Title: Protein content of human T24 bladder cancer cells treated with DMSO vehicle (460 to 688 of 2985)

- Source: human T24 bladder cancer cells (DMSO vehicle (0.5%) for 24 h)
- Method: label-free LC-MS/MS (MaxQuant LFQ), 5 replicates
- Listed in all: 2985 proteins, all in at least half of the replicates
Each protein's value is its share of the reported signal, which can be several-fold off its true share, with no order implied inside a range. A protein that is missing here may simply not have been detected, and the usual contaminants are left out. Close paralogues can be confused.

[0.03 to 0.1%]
Very long-chain specific acyl-CoA dehydrogenase, mitochondrial (ACADVL); Long-chain-fatty-acid--CoA ligase 4 (ACSL4); Actin-related protein 2 (ACTR2); Double-stranded RNA-specific adenosine deaminase (ADAR); CD166 antigen (ALCAM); 4-trimethylaminobutyraldehyde dehydrogenase (ALDH9A1); Fructose-bisphosphate aldolase C (ALDOC); Annexin A11 (ANXA11); ADP-ribosylation factor 1 (ARF1/ARF3); ATPase family AAA domain-containing protein 3A (ATAD3A); Sodium/potassium-transporting ATPase subunit beta-3 (ATP1B3); Sarcoplasmic/endoplasmic reticulum calcium ATPase 2 (ATP2A2); Calpain-1 catalytic subunit (CAPN1); Calpain small subunit 1 (CAPNS1); Chloride intracellular channel protein 4 (CLIC4); Cytochrome c oxidase subunit 4 isoform 1, mitochondrial (COX4I1); Catenin alpha-1 (CTNNA1); Cathepsin D (CTSD); Src substrate cortactin (CTTN).
Cytochrome c (CYCS); Dynactin subunit 2 (DCTN2); Dihydrolipoyllysine-residue acetyltransferase component of pyruvate dehydrogenase complex, mitochondrial (DLAT); Dihydrolipoyl dehydrogenase, mitochondrial (DLD); Dihydrolipoyllysine-residue succinyltransferase component of 2-oxoglutarate dehydrogenase complex, mitochondrial (DLST); Dihydropyrimidinase-related protein 2 (DPYSL2); EH domain-containing protein 1 (EHD1); Eukaryotic translation initiation factor 2 subunit 2 (EIF2S2); Eukaryotic translation initiation factor 3 subunit I (EIF3I); Eukaryotic translation initiation factor 3 subunit M (EIF3M); Eukaryotic translation initiation factor 6 (EIF6); Band 4.1-like protein 2 (EPB41L2); Endoplasmic reticulum resident protein 29 (ERP29); Endoplasmic reticulum resident protein 44 (ERP44); Electron transfer flavoprotein subunit alpha, mitochondrial (ETFA); Lactoylglutathione lyase (GLO1); General transcription factor II-I (GTF2I); Histone H4 (H4C1); Trifunctional enzyme subunit beta, mitochondrial (HADHB).
Histone deacetylase 1 (HDAC1); 3-hydroxyacyl-CoA dehydrogenase type-2 (HSD17B10); Isocitrate dehydrogenase [NADP] cytoplasmic (IDH1); Integrin alpha-6 (ITGA6); Kinesin-1 heavy chain (KIF5B); Kinesin-like protein KIFC1 (KIFC1); Importin subunit alpha-1 (KPNA2); Lysosome-associated membrane glycoprotein 1 (LAMP1); Leucine--tRNA ligase, cytoplasmic (LARS1); Methionine--tRNA ligase, cytoplasmic (MARS1); DNA replication licensing factor MCM5 (MCM5); Major vault protein (MVP); NADH-ubiquinone oxidoreductase 75 kDa subunit, mitochondrial (NDUFS1); NSFL1 cofactor p47 (NSFL1C); PDZ and LIM domain protein 1 (PDLIM1); Mitochondrial-processing peptidase subunit alpha (PMPCA); Protein arginine N-methyltransferase 1 (PRMT1); Phosphoserine aminotransferase (PSAT1); Proteasome subunit alpha type-3 (PSMA3).
Proteasome subunit alpha type-5 (PSMA5); Proteasome subunit beta type-6 (PSMB6); 26S proteasome regulatory subunit 10B (PSMC6); 26S proteasome non-ATPase regulatory subunit 7 (PSMD7); Proteasome activator complex subunit 3 (PSME3); Ras-related protein Rab-2A (RAB2A/RAB2B); Ras-related protein Rab-5C (RAB5C); RNA-binding protein Raly (RALY); Ras-related protein Rap-1b (RAP1B); Transforming protein RhoA (RHOA); Large ribosomal subunit protein eL21 (RPL21); Large ribosomal subunit protein uL29 (RPL35); Large ribosomal subunit protein eL38 (RPL38); Large ribosomal subunit protein P2 (RPLP2); Small ribosomal subunit protein eS26 (RPS26/RPS26P11); Reticulon-4 (RTN4); Septin-7 (SEPTIN7); Splicing factor 3B subunit 2 (SF3B2); Monocarboxylate transporter 4 (SLC16A3).
Tricarboxylate transport protein, mitochondrial (SLC25A1); ADP/ATP translocase 3 (SLC25A6); Solute carrier family 2, facilitated glucose transporter member 1 (SLC2A1); Large neutral amino acids transporter small subunit 1 (SLC7A5); Small nuclear ribonucleoprotein Sm D2 (SNRPD2); Small nuclear ribonucleoprotein Sm D3 (SNRPD3); Small nuclear ribonucleoprotein-associated protein N (SNRPN/SNRPB); Serine/arginine-rich splicing factor 7 (SRSF7); Serine-threonine kinase receptor-associated protein (STRAP); Dolichyl-diphosphooligosaccharide--protein glycosyltransferase subunit STT3A (STT3A); Succinate--CoA ligase [GDP-forming] subunit beta, mitochondrial (SUCLG2); Protein SGT1 homolog (SUGT1); FACT complex subunit SPT16 (SUPT16H); Transportin-1 (TNPO1); Tubulin alpha-1B chain (TUBA1B); Ubiquitin-conjugating enzyme E2 N (UBE2N/UBE2NL); UDP-glucose 6-dehydrogenase (UGDH); UDP-glucose:glycoprotein glucosyltransferase 1 (UGGT1); Regulator of nonsense transcripts 1 (UPF1).
Valine--tRNA ligase (VARS1); Tyrosine--tRNA ligase, cytoplasmic (YARS1).

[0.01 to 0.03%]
Acetyl-CoA acetyltransferase, cytosolic (ACAT2); Cytoplasmic aconitate hydratase (ACO1); Acyl-coenzyme A thioesterase 9, mitochondrial (ACOT9); Fatty acid CoA ligase Acsl3 (ACSL3); Alpha-centractin (ACTR1A); Adenylosuccinate lyase (ADSL); Aldo-keto reductase family 1 member B1 (AKR1B1); THO complex subunit 4 (ALYREF); AP-2 complex subunit alpha-1 (AP2A1); Apoptosis inhibitor 5 (API5); Adenine phosphoribosyltransferase (APRT); Coatomer subunit delta (ARCN1); Aspartyl/asparaginyl beta-hydroxylase (ASPH); Mitotic checkpoint protein BUB3 (BUB3); Calmodulin-3 (CALM3/CALM2/CALM1); Calpain-2 catalytic subunit (CAPN2); Caprin-1 (CAPRIN1); Catalase (CAT); Carbonyl reductase [NADPH] 1 (CBR1).
Cell cycle and apoptosis regulator protein 2 (CCAR2); Cell division control protein 42 homolog (CDC42); Cytosolic non-specific dipeptidase (CNDP2); Procollagen galactosyltransferase 1 (COLGALT1); Catechol O-methyltransferase (COMT); Coatomer subunit beta' (COPB2); Copine-3 (CPNE3); Cold shock domain-containing protein E1 (CSDE1); Catenin delta-1 (CTNND1); Cathepsin Z (CTSZ); Cullin-4B (CUL4B); D-dopachrome decarboxylase (DDT/DDTL); Probable ATP-dependent RNA helicase DDX23 (DDX23); Probable ATP-dependent RNA helicase DDX46 (DDX46); Probable ATP-dependent RNA helicase DDX6 (DDX6); DnaJ homolog subfamily A member 1 (DNAJA1); Dynamin-1-like protein (DNM1L); Dihydropyrimidinase-related protein 3 (DPYSL3); Destrin (DSTN).
Thymidylate kinase (DTYMK); Deoxyuridine 5'-triphosphate nucleotidohydrolase, mitochondrial (DUT); EF-hand domain-containing protein D2 (EFHD2); Eukaryotic translation initiation factor 3 subunit D (EIF3D); Eukaryotic translation initiation factor 3 subunit G (EIF3G); Eukaryotic translation initiation factor 4 gamma 2 (EIF4G2); Eukaryotic translation initiation factor 4H (EIF4H); Eukaryotic translation initiation factor 5 (EIF5); Ephrin type-A receptor 2 (EPHA2); Eukaryotic peptide chain release factor subunit 1 (ETF1); Electron transfer flavoprotein subunit beta (ETFB); rRNA 2'-O-methyltransferase fibrillarin (FBL); Farnesyl pyrophosphate synthase (FDPS); Far upstream element-binding protein 3 (FUBP3); Glycine--tRNA ligase (GARS1); Stalled ribosome sensor GCN1 (GCN1); Glutathione synthetase (GSS); Hepatoma-derived growth factor (HDGF); Heterochromatin protein 1-binding protein 3 (HP1BP3).
Very-long-chain 3-oxoacyl-CoA reductase (HSD17B12); Isocitrate dehydrogenase [NAD] subunit alpha, mitochondrial (IDH3A); Insulin-like growth factor 2 mRNA-binding protein 2 (IGF2BP2); KH domain-containing, RNA-binding, signal transduction-associated protein 1 (KHDRBS1); Importin subunit alpha-3 (KPNA4); LIM and SH3 domain protein 1 (LASP1); Mitogen-activated protein kinase 1 (MAPK1); Proliferation marker protein Ki-67 (MKI67); Mitochondrial carrier homolog 2 (MTCH2); Exosome RNA helicase MTR4 (MTREX); Asparagine--tRNA ligase, cytoplasmic (NARS1); Condensin complex subunit 1 (NCAPD2); NADH dehydrogenase [ubiquinone] iron-sulfur protein 2, mitochondrial (NDUFS2); Sterol-4-alpha-carboxylate 3-dehydrogenase, decarboxylating (NSDHL); Vesicle-fusing ATPase (NSF); Nuclear pore complex protein Nup155 (NUP155); Nuclear pore complex protein Nup93 (NUP93); 2-oxoglutarate dehydrogenase complex component E1 (OGDH); Dynamin-like GTPase OPA1, mitochondrial (OPA1).
Pyruvate dehydrogenase E1 component subunit alpha, somatic form, mitochondrial (PDHA1); 6-phosphogluconate dehydrogenase, decarboxylating (PGD); Phosphopentomutase (PGM2); Perilipin-3 (PLIN3); Procollagen-lysine,2-oxoglutarate 5-dioxygenase 1 (PLOD1); DNA polymerase alpha catalytic subunit (POLA1); Peroxiredoxin-4 (PRDX4); Glucosidase 2 subunit beta (PRKCSH); Pre-mRNA-processing factor 6 (PRPF6); Proteasome subunit alpha type-4 (PSMA4); Proteasome subunit beta type-1 (PSMB1); 26S proteasome regulatory subunit 6A (PSMC3); 26S proteasome non-ATPase regulatory subunit 12 (PSMD12); 26S proteasome non-ATPase regulatory subunit 4 (PSMD4); Proteasome activator complex subunit 2 (PSME2); Tyrosine-protein phosphatase non-receptor type 1 (PTPN1); Poly(U)-binding-splicing factor PUF60 (PUF60); Glycogen phosphorylase, liver form (PYGL); Ras-related protein Rab-6A (RAB6A).
Histone-binding protein RBBP7 (RBBP7); RNA-binding protein 3 (RBM3); Radixin (RDX); Large ribosomal subunit protein eL29 (RPL29); Large ribosomal subunit protein eL33 (RPL35A); Large ribosomal subunit protein eL36 (RPL36); Small COPII coat GTPase SAR1A (SAR1A); SAP domain-containing ribonucleoprotein (SARNP); Serine--tRNA ligase, cytoplasmic (SARS1); Sideroflexin-1 (SFXN1); Mitochondrial 2-oxoglutarate/malate carrier protein (SLC25A11); Electrogenic aspartate/glutamate antiporter SLC25A13, mitochondrial (SLC25A13); U1 small nuclear ribonucleoprotein A (SNRPA); U2 small nuclear ribonucleoprotein A' (SNRPA1); Sulfide:quinone oxidoreductase, mitochondrial (SQOR); Signal recognition particle receptor subunit beta (SRPRB); Serine/arginine repetitive matrix protein 2 (SRRM2); Serine/arginine-rich splicing factor 2 (SRSF2/SRSF8); Single-stranded DNA-binding protein, mitochondrial (SSBP1).
Translocon-associated protein subunit delta (SSR4); FACT complex subunit SSRP1 (SSRP1); Stathmin (STMN1); Transgelin (TAGLN); Thyroid hormone receptor-associated protein 3 (THRAP3); Transmembrane emp24 domain-containing protein 10 (TMED10); Mitochondrial import receptor subunit TOM70 (TOMM70); DNA topoisomerase 1 (TOP1); DNA topoisomerase 2-alpha (TOP2A); Tubulin--tyrosine ligase-like protein 12 (TTLL12); Thioredoxin reductase 1, cytoplasmic (TXNRD1); Ubiquitin-conjugating enzyme E2 variant 1 (UBE2V1); Cytochrome b-c1 complex subunit Rieske, mitochondrial (UQCRFS1/UQCRFS1P1); Ubiquitin carboxyl-terminal hydrolase 5 (USP5); Ubiquitin carboxyl-terminal hydrolase 7 (USP7); Vesicle-associated membrane protein-associated protein B/C (VAPB); Synaptic vesicle membrane protein VAT-1 homolog (VAT1); Non-selective voltage-gated ion channel VDAC3 (VDAC3).